== EGM_02470 (Crk-like protein) in Macaca fascicularis ==

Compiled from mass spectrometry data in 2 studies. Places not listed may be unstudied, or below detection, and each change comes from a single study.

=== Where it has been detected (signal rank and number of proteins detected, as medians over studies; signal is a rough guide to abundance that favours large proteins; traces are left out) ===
- cerebral cortex	no. 1300 of 5300 (1 study)
- spinal cord	no. 1400 of 5200 (1 study)
- liver	no. 1700 of 4300 (1 study)